**KLF5 co-immunoprecipitation versus control IgG in mouse trophoblast stem cells [1-215 of 431]**

KLF5 is a Krüppel-like zinc-finger transcription factor that acts in both the pluripotent epiblast and the trophectoderm lineage of the early mouse embryo. Lysates of mouse trophoblast stem cells were immunoprecipitated with an anti-KLF5 antibody or with non-specific IgG, and the co-purifying proteins were identified by label-free mass spectrometry. Proteins enriched over IgG are candidate KLF5 partners in the trophoblast context, bound directly or through chromatin, RNA or complexes.

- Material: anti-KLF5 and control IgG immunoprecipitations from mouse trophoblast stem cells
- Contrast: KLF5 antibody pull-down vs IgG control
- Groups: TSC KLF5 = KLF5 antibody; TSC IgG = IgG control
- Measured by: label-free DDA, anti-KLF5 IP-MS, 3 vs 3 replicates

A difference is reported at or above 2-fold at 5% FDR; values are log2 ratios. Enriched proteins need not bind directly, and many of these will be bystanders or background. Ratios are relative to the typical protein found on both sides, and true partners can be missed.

Of 1081 proteins tested, 431 were enriched.

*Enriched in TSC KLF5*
- Zmym2 – Zinc finger MYM-type protein 2 — +9.0, q=5e-06
- Ahctf1 – Protein ELYS — +6.7, q=0.0002
- Nedd4 – E3 ubiquitin-protein ligase NEDD4 — +5.8, q=9e-05
- Znrd2 – Protein ZNRD2 — +5.5, q=9e-05
- Cdc42bpb – Serine/threonine-protein kinase MRCK beta — +5.4, q=9e-05
- Rpl10a – Large ribosomal subunit protein uL1 — +5.4, q=0.0006
- Klhl22 – Kelch-like protein 22 — +5.2, q=0.0002
- Rpl27a – Large ribosomal subunit protein uL15 — +5.0, q=3e-05
- Homez – Homeobox and leucine zipper protein Homez — +4.9, q=9e-05
- Plaa – Phospholipase A-2-activating protein — +4.7, q=0.0001
- Itch – E3 ubiquitin-protein ligase Itchy — +4.6, q=0.002
- Srrm2 – Serine/arginine repetitive matrix protein 2 — +4.6, q=0.0001
- Rrm2 – Ribonucleoside-diphosphate reductase subunit M2 — +4.5, q=0.0001
- Edc4 – Enhancer of mRNA-decapping protein 4 — +4.4, q=0.0006
- Prpf19 – Pre-mRNA-processing factor 19 — +4.4, q=0.001
- Wdr5 – WD repeat-containing protein 5 — +4.2, q=0.0006
- H1-2 – Histone H1.2 — +4.1, q=0.0003
- Rpl32 – Large ribosomal subunit protein eL32 — +4.1, q=9e-05
- Cdc5l – Cell division cycle 5-like protein — +4.1, q=0.0001
- Rps16 – Small ribosomal subunit protein uS9 — +4.0, q=0.0001
- Erh – Enhancer of rudimentary homolog — +4.0, q=0.0005
- Nup133 – Nuclear pore complex protein Nup133 — +4.0, q=0.001
- Rbm33 – RNA-binding protein 33 — +3.9, q=0.02
- Rpl21 – Large ribosomal subunit protein eL21 — +3.9, q=0.03
- Tra2a – Transformer-2 protein homolog alpha — +3.9, q=0.001
- Rpl17 – Large ribosomal subunit protein uL22 — +3.9, q=0.0002
- Hdac1 – Histone deacetylase 1 — +3.8, q=0.0002
- Ppp2r2a – Serine/threonine-protein phosphatase 2A 55 kDa regulatory subunit B alpha isoform — +3.7, q=0.001
- Tcf20 – Transcription factor 20 — +3.6, q=0.002
- Hnrnpr – Heterogeneous nuclear ribonucleoprotein Q — +3.6, q=0.003
- H3c2 – Histone H3.2 — +3.5, q=0.002
- Rps20 – Small ribosomal subunit protein uS10 — +3.5, q=0.002
- Rpl13a – Large ribosomal subunit protein uL13 — +3.5, q=0.0002
- Stk24 – Serine/threonine-protein kinase 24 — +3.5, q=0.003
- Ddx21 – Nucleolar RNA helicase 2 — +3.4, q=0.0005
- Skp1 – S-phase kinase-associated protein 1 — +3.4, q=0.001
- Rpl35 – Large ribosomal subunit protein uL29 — +3.4, q=0.001
- Rps3a – Small ribosomal subunit protein eS1 — +3.4, q=0.0005
- Rpl10 – Large ribosomal subunit protein uL16 — +3.3, q=0.0002
- Rad50 – DNA repair protein RAD50 — +3.3, q=0.003
- Eftud2 – 116 kDa U5 small nuclear ribonucleoprotein component — +3.3, q=0.0004
- Iap – IgE-binding protein — +3.3, q=0.002
- Rps8 – Small ribosomal subunit protein eS8 — +3.3, q=0.0002
- Peg3 – Paternally-expressed gene 3 protein — +3.2, q=0.001
- Cpsf7 – Cleavage and polyadenylation specificity factor subunit 7 — +3.2, q=0.003
- Rpl27 – Large ribosomal subunit protein eL27 — +3.2, q=0.01
- Rpl19 – Large ribosomal subunit protein eL19 — +3.2, q=0.0002
- Ccar1 – Cell division cycle and apoptosis regulator protein 1 — +3.2, q=0.04
- Skt – Sickle tail protein — +3.2, q=0.004
- Myef2 – Myelin expression factor 2 — +3.1, q=0.0002
- Far1 – Fatty acyl-CoA reductase 1 — +3.1, q=0.005
- Rae1 – mRNA export factor — +3.0, q=0.0007
- Rpl12 – Large ribosomal subunit protein uL11 — +3.0, q=0.0005
- Syncrip – Heterogeneous nuclear ribonucleoprotein Q — +3.0, q=0.0005
- Rps28 – Small ribosomal subunit protein eS28 — +2.9, q=0.0003
- Usp7 – Ubiquitin carboxyl-terminal hydrolase 7 — +2.9, q=0.003
- Rpl6 – Large ribosomal subunit protein eL6 — +2.9, q=0.02
- Ap2a1 – AP-2 complex subunit alpha-1 — +2.8, q=0.002
- Acin1 – Apoptotic chromatin condensation inducer in the nucleus — +2.8, q=0.001
- Rpl3 – Large ribosomal subunit protein uL3 — +2.8, q=0.0004
- Fxr1 – RNA-binding protein FXR1 — +2.8, q=0.007
- Rps5 – Small ribosomal subunit protein uS7 — +2.7, q=0.002
- Tpr – Nucleoprotein TPR — +2.7, q=0.002
- Dhx15 – ATP-dependent RNA helicase DHX15 — +2.7, q=0.02
- Rpl7a – Large ribosomal subunit protein eL8 — +2.7, q=0.0003
- Rpl18a – Large ribosomal subunit protein eL20 — +2.7, q=0.002
- Rpl26 – Large ribosomal subunit protein uL24 — +2.7, q=0.003
- Eif6 – Eukaryotic translation initiation factor 6 — +2.7, q=0.003
- Rnps1 – RNA-binding protein with serine-rich domain 1 — +2.7, q=0.001
- Rsl24d1 – Probable ribosome biogenesis protein RLP24 — +2.7, q=0.008
- Sec16a – Protein transport protein Sec16A — +2.6, q=0.006
- Asns – Asparagine synthetase [glutamine-hydrolyzing] — +2.6, q=0.005
- Rpl4 – Large ribosomal subunit protein uL4 — +2.6, q=0.0002
- Thoc6 – THO complex subunit 6 homolog — +2.6, q=0.007
- gag – human endogenous retrovirus K endopeptidase — +2.6, q=0.01
- Poldip3 – Polymerase delta-interacting protein 3 — +2.5, q=0.002
- Rbmxl1/Rbmx – RNA binding motif protein, X-linked-like-1 — +2.5, q=0.001
- Rplp1 – Large ribosomal subunit protein P1 — +2.5, q=0.005
- Elavl1 – ELAV-like protein 1 — +2.4, q=0.0005
- Thrap3 – Thyroid hormone receptor-associated protein 3 — +2.4, q=0.002
- Rpl14 – Large ribosomal subunit protein eL14 — +2.4, q=0.003
- Ogt – UDP-N-acetylglucosamine--peptide N-acetylglucosaminyltransferase 110 kDa subunit — +2.4, q=0.005
- Igf2bp1 – Insulin-like growth factor 2 mRNA-binding protein 1 — +2.4, q=0.0009
- Rpl15 – Large ribosomal subunit protein eL15 — +2.4, q=0.003
- Snrnp200 – U5 small nuclear ribonucleoprotein 200 kDa helicase — +2.4, q=0.003
- Rpl7 – Large ribosomal subunit protein uL30 — +2.4, q=0.005
- Dnmt3b – DNA (cytosine-5)-methyltransferase 3B — +2.3, q=0.01
- Chtop – Chromatin target of PRMT1 protein — +2.3, q=0.003
- Cul1 – Cullin-1 — +2.3, q=0.02
- Rpl23a – Large ribosomal subunit protein uL23 — +2.3, q=0.0005
- Rps2 – Small ribosomal subunit protein uS5 — +2.3, q=0.0003
- Ranbp9 – Ran-binding protein 9 — +2.3, q=0.02
- Polr2b – DNA-directed RNA polymerase II subunit RPB2 — +2.2, q=0.02
- Ddx17 – Probable ATP-dependent RNA helicase DDX17 — +2.2, q=0.004
- Rpl8 – Large ribosomal subunit protein uL2 — +2.2, q=0.001
- Pabpc4 – Polyadenylate-binding protein — +2.2, q=0.04
- Rpl28 – Large ribosomal subunit protein eL28 — +2.2, q=0.003
- Rps13 – Small ribosomal subunit protein uS15 — +2.2, q=0.003
- Plrg1 – Pleiotropic regulator 1 — +2.2, q=0.007
- Rps25 – Small ribosomal subunit protein eS25 — +2.2, q=0.002
- Actl6a – Actin-like protein 6A — +2.1, q=0.01
- Dnajc9 – DnaJ homolog subfamily C member 9 — +2.1, q=0.007
- Sf3b1 – Splicing factor 3B subunit 1 — +2.1, q=0.005
- Aqr – RNA helicase aquarius — +2.1, q=0.01
- Ythdc1 – YTH domain-containing protein 1 — +2.0, q=0.02
- Hnrnpm – Heterogeneous nuclear ribonucleoprotein M — +2.0, q=0.0005
- Sltm – SAFB-like transcription modulator — +2.0, q=0.03

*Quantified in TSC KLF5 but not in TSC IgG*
- Gripap1 – GRIP1 associated protein 1 — 3/3 replicates
- Klf5 – Krueppel-like factor 5 — 3/3 replicates
- Ptpn13 – Tyrosine-protein phosphatase non-receptor type 13 — 3/3 replicates
- Rif1 – Telomere-associated protein RIF1 — 3/3 replicates
- Tbc1d5 – TBC1 domain family member 5 — 3/3 replicates
- BC034090 – cDNA sequence BC034090 — 3/3 replicates
- Ninl – Ninein-like protein — 3/3 replicates
- Afap1l1 – Actin filament-associated protein 1-like 1 — 3/3 replicates
- Ehmt2 – Histone-lysine N-methyltransferase EHMT2 — 3/3 replicates
- Stxbp4 – Syntaxin-binding protein 4 — 3/3 replicates
- Nav2 – Neuron navigator 2 — 3/3 replicates
- Alg13 – UDP-N-acetylglucosamine transferase subunit ALG13 — 3/3 replicates
- Yap1 – Transcriptional coactivator YAP1 — 3/3 replicates
- Mipol1 – Mirror-image polydactyly gene 1 protein homolog — 3/3 replicates
- Tp53bp1 – TP53-binding protein 1 — 3/3 replicates
- Mical3 – [F-actin]-monooxygenase MICAL3 — 3/3 replicates
- Etv4 – ETS translocation variant 4 — 3/3 replicates
- Mideas – Mitotic deacetylase associated SANT domain protein — 3/3 replicates
- Gls2 – Glutaminase liver isoform, mitochondrial — 3/3 replicates
- Pgam5 – Serine/threonine-protein phosphatase PGAM5, mitochondrial — 3/3 replicates
- Znf24 – Zinc finger protein 24 — 3/3 replicates
- Ppfibp2 – Liprin-beta-2 — 3/3 replicates
- Mycbp2 – E3 ubiquitin-protein ligase MYCBP2 — 3/3 replicates
- Rilpl1 – RILP-like protein 1 — 3/3 replicates
- Pawr – PRKC apoptosis WT1 regulator protein — 3/3 replicates
- Kdm1a – Lysine-specific histone demethylase 1A — 3/3 replicates
- Myh6/Myh7 – Myosin-6 — 3/3 replicates
- Sap18 – Histone deacetylase complex subunit SAP18 — 3/3 replicates
- Adgre5 – Adhesion G protein-coupled receptor E5 — 3/3 replicates
- Srsf6 – Serine/arginine-rich splicing factor 6 — 3/3 replicates
- Zc3h10 – Zinc finger CCCH domain-containing protein 10 — 3/3 replicates
- Fbxw7 – F-box/WD repeat-containing protein 7 — 3/3 replicates
- H2ax/H2ac21 – Histone H2AX — 3/3 replicates
- Ubr2 – E3 ubiquitin-protein ligase UBR2 — 3/3 replicates
- Khdrbs1 – KH domain-containing, RNA-binding, signal transduction-associated protein 1 — 3/3 replicates
- Prrc2c – Protein PRRC2C — 3/3 replicates
- Sall4 – Sal-like protein 4 — 3/3 replicates
- Znf592 – Zinc finger protein 592 — 3/3 replicates
- Numa1 – Nuclear mitotic apparatus protein 1 — 3/3 replicates
- Rcor1 – REST corepressor 1 — 3/3 replicates
- Bclaf1 – Bcl-2-associated transcription factor 1 — 3/3 replicates
- Ehmt1 – Histone-lysine N-methyltransferase EHMT1 — 3/3 replicates
- Dnttip1 – Deoxynucleotidyltransferase terminal-interacting protein 1 — 3/3 replicates
- Smarca4 – SWI/SNF-related matrix-associated actin-dependent regulator of chromatin subfamily A member 4 — 3/3 replicates
- Arhgap10 – Rho GTPase-activating protein 10 — 3/3 replicates
- Rpl36 – Large ribosomal subunit protein eL36 — 3/3 replicates
- Thoc1 – THO complex subunit 1 — 3/3 replicates
- Kif23 – Kinesin-like protein KIF23 — 3/3 replicates
- Col5a1 – Collagen alpha-1(V) chain — 3/3 replicates
- Herc2 – E3 ubiquitin-protein ligase HERC2 — 3/3 replicates
- Nxf1 – Nuclear RNA export factor 1 — 3/3 replicates
- Pbrm1 – Protein polybromo-1 — 3/3 replicates
- Akap9 – A-kinase anchor protein 9 — 3/3 replicates
- Sf3b2 – Splicing factor 3B subunit 2 — 3/3 replicates
- Thoc2 – THO complex subunit 2 — 3/3 replicates
- Smarcc1 – SWI/SNF complex subunit SMARCC1 — 3/3 replicates
- Foxp4 – Forkhead box protein P4 — 3/3 replicates
- Rps15 – Small ribosomal subunit protein uS19 — 3/3 replicates
- Ncoa5 – Nuclear receptor coactivator 5 — 3/3 replicates
- Usp9x – Ubiquitin carboxyl-terminal hydrolase 9X — 3/3 replicates
- Znf462 – Zinc finger protein 462 — 3/3 replicates
- Kif11 – Kinesin-like protein KIF11 — 3/3 replicates
- Ftsj3 – pre-rRNA 2'-O-ribose RNA methyltransferase FTSJ3 — 3/3 replicates
- Blm – RecQ-like DNA helicase BLM — 3/3 replicates
- Tsc2 – Tuberin — 3/3 replicates
- Nr0b1 – Nuclear receptor subfamily 0 group B member 1 — 3/3 replicates
- Znf281 – Zinc finger protein 281 — 3/3 replicates
- Rcor2 – REST corepressor 2 — 3/3 replicates
- Ubap2l – Ubiquitin-associated protein 2-like — 3/3 replicates
- Zmynd8 – Protein kinase C binding protein 1 — 3/3 replicates
- Pum1 – Pumilio homolog 1 — 3/3 replicates
- Fxr2 – RNA-binding protein FXR2 — 3/3 replicates
- Pcf11 – Pre-mRNA cleavage complex 2 protein Pcf11 — 3/3 replicates
- Strn – Striatin — 3/3 replicates
- Ankrd26 – Ankyrin repeat domain-containing protein 26 — 3/3 replicates
- Trim33 – E3 ubiquitin-protein ligase TRIM33 — 3/3 replicates
- Leng8 – Leukocyte receptor cluster member 8 homolog — 3/3 replicates
- Exosc10 – Exosome complex component 10 — 3/3 replicates
- Znf609 – Zinc finger protein 609 — 3/3 replicates
- Champ1 – Chromosome alignment-maintaining phosphoprotein 1 — 3/3 replicates
- Elavl2 – ELAV-like protein 2 — 3/3 replicates
- Stau1 – Double-stranded RNA-binding protein Staufen homolog 1 — 3/3 replicates
- Sipa1l2 – Signal-induced proliferation-associated 1-like protein 2 — 3/3 replicates
- Rsl1d1 – Ribosomal L1 domain-containing protein 1 — 3/3 replicates
- Thoc3 – THO complex subunit 3 — 3/3 replicates
- Mga – MAX gene-associated protein — 3/3 replicates
- Cdc40 – Pre-mRNA-processing factor 17 — 3/3 replicates
- Tead4 – Transcriptional enhancer factor TEF-3 — 3/3 replicates
- Prkar2a – cAMP-dependent protein kinase type II-alpha regulatory subunit — 3/3 replicates
- Dppa4 – Developmental pluripotency-associated protein 4 — 3/3 replicates
- Actr1b – Beta-centractin — 3/3 replicates
- Vps26a – Vacuolar protein sorting-associated protein 26A — 3/3 replicates
- Brd7 – Bromodomain-containing protein 7 — 3/3 replicates
- Dhx8 – ATP-dependent RNA helicase DHX8 — 3/3 replicates
- FAM120A – Constitutive coactivator of PPAR-gamma-like protein 1 — 3/3 replicates
- Hmg20a – High mobility group protein 20A — 3/3 replicates
- Znf568 – Zinc finger protein 568 — 3/3 replicates
- Asf1a – Histone chaperone ASF1A — 3/3 replicates
- Ctcf – Transcriptional repressor CTCF — 3/3 replicates
- Tjap1 – Tight junction-associated protein 1 — 3/3 replicates
- Tsc1 – Hamartin — 3/3 replicates
- Gse1 – Genetic suppressor element 1 — 3/3 replicates
- Eomes – Eomesodermin homolog — 3/3 replicates
- Bclaf3 – BCLAF1 and THRAP3 family member 3 — 3/3 replicates
- Satb2 – DNA-binding protein SATB2 — 3/3 replicates
- Cul7 – Cullin-7 — 3/3 replicates
- Wwp2 – NEDD4-like E3 ubiquitin-protein ligase WWP2 — 3/3 replicates
- Wiz – Protein Wiz — 3/3 replicates

The enriched proteins include ZMYM2, the NuRD components HDAC1 and MTA3, WDR5, EHMT2, RIF1 and the Hippo-pathway coactivator YAP1, alongside KLF5 itself. Ribosomal and splicing proteins (PRPF19, CDC5L, SRRM2, TRA2A) are also enriched and may reflect RNA-mediated or nonspecific co-purification.